# Large ribosomal subunit protein uL18 (RPL5) in Sus scrofa

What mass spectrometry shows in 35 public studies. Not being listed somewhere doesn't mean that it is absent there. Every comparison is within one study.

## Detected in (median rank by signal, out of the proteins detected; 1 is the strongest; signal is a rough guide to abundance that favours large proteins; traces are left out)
  IPEC-J2 cells [rank 54 of 2000 (1 study)]
  IPEC-J2 cells (Sus scrofa with Salmonella enterica) [rank 55 of 2100 (1 study)]
  stomach fundus [rank 71 of 2400 (1 study)]
  cecum [rank 150 of 3500 (1 study)]
  pancreas [rank 220 of 6500 (2 studies, 160 to 270)]
  ileum [rank 220 of 3300 (1 study)]
  left ventricle [rank 310 of 5000 (1 study)]
  distal colon [rank 280 of 3200 (1 study)]
  peripheral blood mononuclear cells [rank 260 of 2800 (1 study)]
  liver [rank 310 of 3700 (2 studies, 210 to 410)]
  right atrium [rank 360 of 5200 (1 study)]
  right ventricle [rank 360 of 5000 (1 study)]
  proximal colon [rank 320 of 3500 (1 study)]
  jejunum (Sus scrofa domesticus with Porcine epidemic diarrhea virus) [rank 190 of 1300 (1 study)]
  airway leukocytes [rank 290 of 2400 (1 study)]
  stomach pylorus [rank 320 of 3000 (1 study)]
  left atrium [rank 420 of 5200 (1 study)]
  articular cartilage [rank 140 of 520 (1 study)]
  jejunum [rank 240 of 1300 (1 study)]
  duodenum [rank 390 of 3500 (1 study)]
  bladder urothelium [rank 170 of 490 (1 study)]
  anterior pituitary cells [rank 630 of 6400 (1 study)]
  oocytes [rank 370 of 1700 (1 study)]
  granulosa cells [rank 540 of 3700 (2 studies, 270 to 820)]
  pituitary gland [rank 810 of 6400 (1 study)]
  endometrium [rank 830 of 5100 (1 study)]
  jejunum [rank 720 of 3500 (1 study)]
  kidney [rank 730 of 3300 (1 study)]
  lung [rank 640 of 2400 (1 study)]
  skeletal muscle [rank 740 of 3000 (1 study)]
  lung [rank 930 of 4600 (1 study)]
  retina [rank 360 of 610 (1 study)]
  lung upper lobe [rank 850 of 2900 (1 study)]
  lung lower lobe [rank 970 of 3200 (1 study)]
  pancreatic ductal organoids [rank 1600 of 8300 (1 study)]
  heart [rank 840 of 2400 (1 study)]
  breast [rank 820 of 2200 (1 study)]
  vocal fold [rank 710 of 1600 (1 study)]
  heart left ventricle [rank 890 of 2400 (2 studies, 880 to 890)]
  cerebral cortex [rank 1300 of 4600 (1 study)]
  caudate nucleus [rank 1400 of 5100 (1 study)]
  artery [rank 1000 of 2100 (1 study)]
  fermented sausage (Sus scrofa with Lactococcus lactis) [rank 1100 of 1900 (1 study)]

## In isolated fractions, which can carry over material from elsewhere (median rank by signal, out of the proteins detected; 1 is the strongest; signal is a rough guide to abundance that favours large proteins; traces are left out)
  small intestine, extracellular matrix [rank 75 of 700 (1 study)]
  liver, microsomes [rank 210 of 1600 (1 study)]
  liver, microsomes [rank 220 of 1800 (1 study)]
  stomach, decellularized extracellular matrix [rank 140 of 660 (1 study)]
  stomach, extracellular matrix [rank 140 of 560 (1 study)]
  small intestine, decellularized extracellular matrix [rank 190 of 730 (1 study)]

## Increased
  postnatal day 7 vs adult, in liver microsomes of Göttingen minipigs: 1.6x (n=4)
  postnatal day 3 vs adult, in liver microsomes of Göttingen minipigs: 1.8x (n=4)
  postnatal day 1 vs adult, in liver microsomes of Göttingen minipigs: 2x (n=4)
  gestational day 108 vs adult, in liver microsomes of Göttingen minipigs: 2.1x (n=4)